**Protein composition of mouse cortex from APP/PS1 and wild-type mice [1-188 of 752]**

Cortex from APP/PS1 mice and wild-type control mice was digested, labelled with 12-plex DiLeu isobaric tags and analysed by LC-MS/MS to measure the unenriched proteome. APP/PS1 mice carry mutant human amyloid precursor protein and presenilin 1 transgenes and develop amyloid plaques, so they are a common model of Alzheimer's disease. This proteome was collected alongside simultaneous enrichment of glycopeptides and phosphopeptides from the same samples.

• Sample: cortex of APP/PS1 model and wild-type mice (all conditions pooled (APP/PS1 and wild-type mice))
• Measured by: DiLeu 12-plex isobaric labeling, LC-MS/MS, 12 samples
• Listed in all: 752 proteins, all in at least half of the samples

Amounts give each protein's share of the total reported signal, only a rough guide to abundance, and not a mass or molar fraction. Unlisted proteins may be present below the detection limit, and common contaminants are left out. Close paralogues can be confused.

{"gene_name": "Epb41l3", "name": "Band 4.1-like protein 3", "abundance (%)": 2.4}
{"gene_name": "Basp1", "name": "Brain acid soluble protein 1", "abundance (%)": 2}
{"gene_name": "Tuba1a", "name": "Tubulin alpha-1A chain", "abundance (%)": 1.7}
{"gene_name": "Atp6v0a1", "name": "V-type proton ATPase 116 kDa subunit a 1", "abundance (%)": 1.5}
{"gene_name": "Sptan1", "name": "Spectrin alpha chain, non-erythrocytic 1", "abundance (%)": 1.5}
{"gene_name": "Got2", "name": "Aspartate aminotransferase, mitochondrial", "abundance (%)": 1.4}
{"gene_name": "Syn1", "name": "Synapsin-1", "abundance (%)": 1.4}
{"gene_name": "Actb", "name": "Actin, cytoplasmic 1", "abundance (%)": 1.3}
{"gene_name": "Cltc", "name": "Clathrin heavy chain 1", "abundance (%)": 1.2}
{"gene_name": "Map1a", "name": "Microtubule-associated protein 1A", "abundance (%)": 1.2}
{"gene_name": "Hspa8", "name": "Heat shock cognate 71 kDa protein", "abundance (%)": 1.2}
{"gene_name": "Tubb2a", "name": "Tubulin beta-2A chain", "abundance (%)": 1.1}
{"gene_name": "Dpysl2", "name": "Dihydropyrimidinase-related protein 2", "abundance (%)": 1.1}
{"gene_name": "Atp5f1b", "name": "ATP synthase F(1) complex catalytic subunit beta, mitochondrial", "abundance (%)": 1.1}
{"gene_name": "Sptbn1", "name": "Spectrin beta chain, non-erythrocytic 1", "abundance (%)": 1}
{"gene_name": "Map2", "name": "Microtubule-associated protein 2", "abundance (%)": 0.94}
{"gene_name": "Atp1a3", "name": "Sodium/potassium-transporting ATPase subunit alpha-3", "abundance (%)": 0.94}
{"gene_name": "Atp5f1a", "name": "ATP synthase F(1) complex subunit alpha, mitochondrial", "abundance (%)": 0.88}
{"gene_name": "Gapdh", "name": "Glyceraldehyde-3-phosphate dehydrogenase", "abundance (%)": 0.85}
{"gene_name": "Gpi", "name": "Glucose-6-phosphate isomerase", "abundance (%)": 0.85}
{"gene_name": "Pgk1", "name": "Phosphoglycerate kinase 1", "abundance (%)": 0.83}
{"gene_name": "Aldoa", "name": "Fructose-bisphosphate aldolase A", "abundance (%)": 0.81}
{"gene_name": "Aco2", "name": "Aconitate hydratase, mitochondrial", "abundance (%)": 0.76}
{"gene_name": "Atp6v1a", "name": "V-type proton ATPase catalytic subunit A", "abundance (%)": 0.76}
{"gene_name": "Ywhae", "name": "14-3-3 protein epsilon", "abundance (%)": 0.75}
{"gene_name": "Map6", "name": "Microtubule-associated protein 6", "abundance (%)": 0.75}
{"gene_name": "Got1", "name": "Aspartate aminotransferase, cytoplasmic", "abundance (%)": 0.69}
{"gene_name": "Tpi1", "name": "Triosephosphate isomerase", "abundance (%)": 0.63}
{"gene_name": "Tkt", "name": "Transketolase", "abundance (%)": 0.62}
{"gene_name": "Eno1", "name": "Alpha-enolase", "abundance (%)": 0.58}
{"gene_name": "Aldoc", "name": "Fructose-bisphosphate aldolase C", "abundance (%)": 0.56}
{"gene_name": "Ckb", "name": "Creatine kinase B-type", "abundance (%)": 0.53}
{"gene_name": "Cnp", "name": "2',3'-cyclic-nucleotide 3'-phosphodiesterase", "abundance (%)": 0.52}
{"gene_name": "Uqcrc2", "name": "Cytochrome b-c1 complex subunit 2, mitochondrial", "abundance (%)": 0.51}
{"gene_name": "Dync1h1", "name": "Cytoplasmic dynein 1 heavy chain 1", "abundance (%)": 0.51}
{"gene_name": "Stx1b", "name": "Syntaxin-1B", "abundance (%)": 0.48}
{"gene_name": "Kctd12", "name": "BTB/POZ domain-containing protein KCTD12", "abundance (%)": 0.47}
{"gene_name": "Dmxl2", "name": "DmX-like protein 2", "abundance (%)": 0.47}
{"gene_name": "Canx", "name": "Calnexin", "abundance (%)": 0.45}
{"gene_name": "Mdh1", "name": "Malate dehydrogenase, cytoplasmic", "abundance (%)": 0.45}
{"gene_name": "Gatd3", "name": "Glutamine amidotransferase-like class 1 domain-containing protein 3, mitochondrial", "abundance (%)": 0.43}
{"gene_name": "Sod1", "name": "Superoxide dismutase [Cu-Zn]", "abundance (%)": 0.43}
{"gene_name": "Gap43", "name": "Neuromodulin", "abundance (%)": 0.43}
{"gene_name": "Map1b", "name": "Microtubule-associated protein 1B", "abundance (%)": 0.43}
{"gene_name": "Mbp", "name": "Myelin basic protein", "abundance (%)": 0.43}
{"gene_name": "H4c1", "name": "Histone H4", "abundance (%)": 0.43}
{"gene_name": "Hsp90ab1", "name": "Heat shock protein HSP 90-beta", "abundance (%)": 0.43}
{"gene_name": "Atp2b2", "name": "Plasma membrane calcium-transporting ATPase 2", "abundance (%)": 0.43}
{"gene_name": "Ywhaz", "name": "14-3-3 protein zeta/delta", "abundance (%)": 0.42}
{"gene_name": "Ywhag", "name": "14-3-3 protein gamma", "abundance (%)": 0.41}
{"gene_name": "Syn2", "name": "Synapsin-2", "abundance (%)": 0.41}
{"gene_name": "Mdh2", "name": "Malate dehydrogenase, mitochondrial", "abundance (%)": 0.4}
{"gene_name": "Bsn", "name": "Protein bassoon", "abundance (%)": 0.4}
{"gene_name": "Ncam1", "name": "Neural cell adhesion molecule 1", "abundance (%)": 0.4}
{"gene_name": "Mapt", "name": "Microtubule-associated protein tau", "abundance (%)": 0.4}
{"gene_name": "Nefm", "name": "Neurofilament medium polypeptide", "abundance (%)": 0.4}
{"gene_name": "Prkcb", "name": "Protein kinase C beta type", "abundance (%)": 0.38}
{"gene_name": "Stxbp1", "name": "Syntaxin-binding protein 1", "abundance (%)": 0.38}
{"gene_name": "Pkm", "name": "Pyruvate kinase PKM", "abundance (%)": 0.37}
{"gene_name": "Pgam1", "name": "Phosphoglycerate mutase 1", "abundance (%)": 0.37}
{"gene_name": "Plec", "name": "Plectin", "abundance (%)": 0.37}
{"gene_name": "Rab14", "name": "Ras-related protein Rab-14", "abundance (%)": 0.37}
{"gene_name": "Strap", "name": "Serine-threonine kinase receptor-associated protein", "abundance (%)": 0.36}
{"gene_name": "Dnm1", "name": "Dynamin-1", "abundance (%)": 0.36}
{"gene_name": "Actn1", "name": "Alpha-actinin-1", "abundance (%)": 0.35}
{"gene_name": "Rhoa", "name": "Transforming protein RhoA", "abundance (%)": 0.34}
{"gene_name": "Cntn1", "name": "Contactin-1", "abundance (%)": 0.34}
{"gene_name": "Nherf1", "name": "Na(+)/H(+) exchange regulatory cofactor NHE-RF1", "abundance (%)": 0.33}
{"gene_name": "Slc17a7", "name": "Vesicular glutamate transporter 1", "abundance (%)": 0.33}
{"gene_name": "Aldh5a1", "name": "Succinate-semialdehyde dehydrogenase, mitochondrial", "abundance (%)": 0.32}
{"gene_name": "Tppp", "name": "Tubulin polymerization-promoting protein", "abundance (%)": 0.32}
{"gene_name": "Mtco2", "name": "Cytochrome c oxidase subunit 2", "abundance (%)": 0.32}
{"gene_name": "Nme2", "name": "Nucleoside diphosphate kinase B", "abundance (%)": 0.31}
{"gene_name": "Pacsin1", "name": "Protein kinase C and casein kinase substrate in neurons protein 1", "abundance (%)": 0.31}
{"gene_name": "Camk2a", "name": "Calcium/calmodulin-dependent protein kinase type II subunit alpha", "abundance (%)": 0.31}
{"gene_name": "Pfkm", "name": "ATP-dependent 6-phosphofructokinase, muscle type", "abundance (%)": 0.31}
{"gene_name": "Nefl", "name": "Neurofilament light polypeptide", "abundance (%)": 0.31}
{"gene_name": "Macf1", "name": "Microtubule-actin cross-linking factor 1, isoforms 1/2/3/4", "abundance (%)": 0.3}
{"gene_name": "Rtn4", "name": "Reticulon-4", "abundance (%)": 0.3}
{"gene_name": "Atp6v1b2", "name": "V-type proton ATPase subunit B, brain isoform", "abundance (%)": 0.29}
{"gene_name": "Vdac1", "name": "Non-selective voltage-gated ion channel VDAC1", "abundance (%)": 0.29}
{"gene_name": "Atp1a1", "name": "Sodium/potassium-transporting ATPase subunit alpha-1", "abundance (%)": 0.29}
{"gene_name": "Atp1a2", "name": "Sodium/potassium-transporting ATPase subunit alpha-2", "abundance (%)": 0.27}
{"gene_name": "Cfl1", "name": "Cofilin-1", "abundance (%)": 0.27}
{"gene_name": "Amph", "name": "Amphiphysin", "abundance (%)": 0.27}
{"gene_name": "Eef1a1", "name": "Elongation factor 1-alpha 1", "abundance (%)": 0.27}
{"gene_name": "Marcks", "name": "Myristoylated alanine-rich C-kinase substrate", "abundance (%)": 0.27}
{"gene_name": "Uchl1", "name": "Ubiquitin carboxyl-terminal hydrolase isozyme L1", "abundance (%)": 0.27}
{"gene_name": "Ank2", "name": "Ankyrin-2", "abundance (%)": 0.26}
{"gene_name": "Gdi1", "name": "Rab GDP dissociation inhibitor alpha", "abundance (%)": 0.26}
{"gene_name": "Syt1", "name": "Synaptotagmin-1", "abundance (%)": 0.26}
{"gene_name": "Septin6", "name": "Septin-6", "abundance (%)": 0.26}
{"gene_name": "Ap2b1", "name": "AP-2 complex subunit beta", "abundance (%)": 0.26}
{"gene_name": "Gnb1", "name": "Guanine nucleotide-binding protein G(I)/G(S)/G(T) subunit beta-1", "abundance (%)": 0.26}
{"gene_name": "Camk2b", "name": "Calcium/calmodulin-dependent protein kinase type II subunit beta", "abundance (%)": 0.26}
{"gene_name": "Hspa1l", "name": "Heat shock 70 kDa protein 1-like", "abundance (%)": 0.26}
{"gene_name": "Ca2", "name": "Carbonic anhydrase 2", "abundance (%)": 0.26}
{"gene_name": "Kpnb1", "name": "Importin subunit beta-1", "abundance (%)": 0.26}
{"gene_name": "Hnrnpa2b1", "name": "Heterogeneous nuclear ribonucleoproteins A2/B1", "abundance (%)": 0.25}
{"gene_name": "Atp5f1c", "name": "ATP synthase F(1) complex subunit gamma, mitochondrial", "abundance (%)": 0.25}
{"gene_name": "Eef2", "name": "Elongation factor 2", "abundance (%)": 0.25}
{"gene_name": "Calr", "name": "Calreticulin", "abundance (%)": 0.25}
{"gene_name": "Hmgb1", "name": "High mobility group protein B1", "abundance (%)": 0.24}
{"gene_name": "Aldh1l1", "name": "Cytosolic 10-formyltetrahydrofolate dehydrogenase", "abundance (%)": 0.24}
{"gene_name": "Rpl7", "name": "Large ribosomal subunit protein uL30", "abundance (%)": 0.24}
{"gene_name": "Atcay", "name": "Caytaxin", "abundance (%)": 0.24}
{"gene_name": "Nsf", "name": "Vesicle-fusing ATPase", "abundance (%)": 0.24}
{"gene_name": "Idh3g", "name": "Isocitrate dehydrogenase [NAD] subunit gamma 1, mitochondrial", "abundance (%)": 0.24}
{"gene_name": "Abat", "name": "4-aminobutyrate aminotransferase, mitochondrial", "abundance (%)": 0.24}
{"gene_name": "Ppid", "name": "Peptidyl-prolyl cis-trans isomerase D", "abundance (%)": 0.23}
{"gene_name": "Ndufa5", "name": "NADH dehydrogenase [ubiquinone] 1 alpha subcomplex subunit 5", "abundance (%)": 0.23}
{"gene_name": "Ppp2cb", "name": "Serine/threonine-protein phosphatase 2A catalytic subunit beta isoform", "abundance (%)": 0.23}
{"gene_name": "Sirpa", "name": "Tyrosine-protein phosphatase non-receptor type substrate 1", "abundance (%)": 0.23}
{"gene_name": "Ina", "name": "Alpha-internexin", "abundance (%)": 0.23}
{"gene_name": "Map2k1", "name": "Dual specificity mitogen-activated protein kinase kinase 1", "abundance (%)": 0.22}
{"gene_name": "Ndufa3", "name": "NADH dehydrogenase [ubiquinone] 1 alpha subcomplex subunit 3", "abundance (%)": 0.22}
{"gene_name": "Nfasc", "name": "Neurofascin", "abundance (%)": 0.22}
{"gene_name": "Nrcam", "name": "Neuronal cell adhesion molecule", "abundance (%)": 0.22}
{"gene_name": "Slc25a12", "name": "Electrogenic aspartate/glutamate antiporter SLC25A12, mitochondrial", "abundance (%)": 0.22}
{"gene_name": "Nefh", "name": "Neurofilament heavy polypeptide", "abundance (%)": 0.22}
{"gene_name": "Anxa7", "name": "Annexin A7", "abundance (%)": 0.22}
{"gene_name": "Cox4i1", "name": "Cytochrome c oxidase subunit 4 isoform 1, mitochondrial", "abundance (%)": 0.22}
{"gene_name": "Syngap1", "name": "Ras/Rap GTPase-activating protein SynGAP", "abundance (%)": 0.22}
{"gene_name": "Psmb4", "name": "Proteasome subunit beta type-4", "abundance (%)": 0.22}
{"gene_name": "Itgav", "name": "Integrin alpha-V", "abundance (%)": 0.22}
{"gene_name": "Pdhx", "name": "Pyruvate dehydrogenase protein X component, mitochondrial", "abundance (%)": 0.22}
{"gene_name": "Slc1a2", "name": "Excitatory amino acid transporter 2", "abundance (%)": 0.21}
{"gene_name": "Plp1", "name": "Myelin proteolipid protein", "abundance (%)": 0.21}
{"gene_name": "Ap2a1", "name": "AP-2 complex subunit alpha-1", "abundance (%)": 0.21}
{"gene_name": "Atp1b1", "name": "Sodium/potassium-transporting ATPase subunit beta-1", "abundance (%)": 0.21}
{"gene_name": "Hspa4", "name": "Heat shock 70 kDa protein 4", "abundance (%)": 0.21}
{"gene_name": "Pfn2", "name": "Profilin-2", "abundance (%)": 0.21}
{"gene_name": "Vsnl1", "name": "Visinin-like protein 1", "abundance (%)": 0.2}
{"gene_name": "Gnao1", "name": "Guanine nucleotide-binding protein G(o) subunit alpha", "abundance (%)": 0.2}
{"gene_name": "Slc12a5", "name": "Solute carrier family 12 member 5", "abundance (%)": 0.2}
{"gene_name": "Pafah1b2", "name": "Platelet-activating factor acetylhydrolase IB subunit alpha2", "abundance (%)": 0.19}
{"gene_name": "Ube2v1", "name": "Ubiquitin-conjugating enzyme E2 variant 1", "abundance (%)": 0.19}
{"gene_name": "Ywhab", "name": "14-3-3 protein beta/alpha", "abundance (%)": 0.19}
{"gene_name": "Myh10", "name": "Myosin-10", "abundance (%)": 0.19}
{"gene_name": "Nipsnap1", "name": "Protein NipSnap homolog 1", "abundance (%)": 0.19}
{"gene_name": "Rtn1", "name": "Reticulon-1", "abundance (%)": 0.19}
{"gene_name": "Calm2", "name": "Calmodulin-2", "abundance (%)": 0.19}
{"gene_name": "Map2k4", "name": "Dual specificity mitogen-activated protein kinase kinase 4", "abundance (%)": 0.19}
{"gene_name": "Ndufs1", "name": "NADH-ubiquinone oxidoreductase 75 kDa subunit, mitochondrial", "abundance (%)": 0.18}
{"gene_name": "Gpm6a", "name": "Neuronal membrane glycoprotein M6-a", "abundance (%)": 0.18}
{"gene_name": "Dync1li1", "name": "Cytoplasmic dynein 1 light intermediate chain 1", "abundance (%)": 0.18}
{"gene_name": "Lmnb1", "name": "Lamin-B1", "abundance (%)": 0.18}
{"gene_name": "Mog", "name": "Myelin-oligodendrocyte glycoprotein", "abundance (%)": 0.18}
{"gene_name": "Homer1", "name": "Homer protein homolog 1", "abundance (%)": 0.18}
{"gene_name": "Sv2a", "name": "Synaptic vesicle glycoprotein 2A", "abundance (%)": 0.18}
{"gene_name": "Synpo", "name": "Synaptopodin", "abundance (%)": 0.18}
{"gene_name": "Glul", "name": "Glutamine synthetase", "abundance (%)": 0.17}
{"gene_name": "Sncb", "name": "Beta-synuclein", "abundance (%)": 0.17}
{"gene_name": "Tnpo2", "name": "Transportin-2", "abundance (%)": 0.17}
{"gene_name": "Glud1", "name": "Glutamate dehydrogenase 1, mitochondrial", "abundance (%)": 0.17}
{"gene_name": "Pcmt1", "name": "Protein-L-isoaspartate(D-aspartate) O-methyltransferase", "abundance (%)": 0.17}
{"gene_name": "Pdhb", "name": "Pyruvate dehydrogenase E1 component subunit beta, mitochondrial", "abundance (%)": 0.17}
{"gene_name": "Atp1b2", "name": "Sodium/potassium-transporting ATPase subunit beta-2", "abundance (%)": 0.17}
{"gene_name": "Dld", "name": "Dihydrolipoyl dehydrogenase, mitochondrial", "abundance (%)": 0.17}
{"gene_name": "Bin1", "name": "Myc box-dependent-interacting protein 1", "abundance (%)": 0.17}
{"gene_name": "Hspd1", "name": "60 kDa heat shock protein, mitochondrial", "abundance (%)": 0.16}
{"gene_name": "Ldhb", "name": "L-lactate dehydrogenase B chain", "abundance (%)": 0.16}
{"gene_name": "Rac1", "name": "Ras-related C3 botulinum toxin substrate 1", "abundance (%)": 0.16}
{"gene_name": "Dpysl5", "name": "Dihydropyrimidinase-related protein 5", "abundance (%)": 0.16}
{"gene_name": "Ppia", "name": "Peptidyl-prolyl cis-trans isomerase A", "abundance (%)": 0.16}
{"gene_name": "Fkbp1a", "name": "Peptidyl-prolyl cis-trans isomerase FKBP1A", "abundance (%)": 0.16}
{"gene_name": "Uqcrb", "name": "Cytochrome b-c1 complex subunit 7", "abundance (%)": 0.16}
{"gene_name": "Cadm3", "name": "Cell adhesion molecule 3", "abundance (%)": 0.16}
{"gene_name": "Rab2a", "name": "Ras-related protein Rab-2A", "abundance (%)": 0.16}
{"gene_name": "Sgip1", "name": "SH3-containing GRB2-like protein 3-interacting protein 1", "abundance (%)": 0.16}
{"gene_name": "Hnrnpk", "name": "Heterogeneous nuclear ribonucleoprotein K", "abundance (%)": 0.16}
{"gene_name": "Stip1", "name": "Stress-induced-phosphoprotein 1", "abundance (%)": 0.16}
{"gene_name": "Hsp90aa1", "name": "Heat shock protein HSP 90-alpha", "abundance (%)": 0.15}
{"gene_name": "Rock2", "name": "Rho-associated protein kinase 2", "abundance (%)": 0.15}
{"gene_name": "Sh3gl2", "name": "Endophilin-A1", "abundance (%)": 0.15}
{"gene_name": "Twf2", "name": "Twinfilin-2", "abundance (%)": 0.15}
{"gene_name": "Slc6a1", "name": "Sodium- and chloride-dependent GABA transporter 1", "abundance (%)": 0.15}
{"gene_name": "Itsn1", "name": "Intersectin-1", "abundance (%)": 0.15}
{"gene_name": "Ppp1cc", "name": "Serine/threonine-protein phosphatase PP1-gamma catalytic subunit", "abundance (%)": 0.15}
{"gene_name": "Hnrnpa3", "name": "Heterogeneous nuclear ribonucleoprotein A3", "abundance (%)": 0.14}
{"gene_name": "Gpd2", "name": "Glycerol-3-phosphate dehydrogenase, mitochondrial", "abundance (%)": 0.14}
{"gene_name": "Psma1", "name": "Proteasome subunit alpha type-1", "abundance (%)": 0.14}
{"gene_name": "Coro1a", "name": "Coronin-1A", "abundance (%)": 0.14}
{"gene_name": "Add1", "name": "Alpha-adducin", "abundance (%)": 0.14}
{"gene_name": "Slc25a3", "name": "Solute carrier family 25 member 3", "abundance (%)": 0.14}
{"gene_name": "Snca", "name": "Alpha-synuclein", "abundance (%)": 0.14}
{"gene_name": "Cox6c", "name": "Cytochrome c oxidase subunit 6C", "abundance (%)": 0.14}
{"gene_name": "Eef1g", "name": "Elongation factor 1-gamma", "abundance (%)": 0.14}

Values are each protein's percentage share of the total, pooled across all APP/PS1 and wild-type samples, so they do not show differences between the two groups. Neuronal cytoskeleton proteins lead the list, including spectrins, tubulins and microtubule-associated proteins 1A, 2 and 6. They sit alongside synaptic and axonal proteins such as synapsin-1, syntaxin-1B, Basp1 and neuromodulin, plus glycolytic enzymes and mitochondrial ATP synthase subunits. Myelin proteins (Mbp, Cnp) reflect the white-matter contribution, and albumin and haemoglobin alpha probably come from blood retained in the tissue.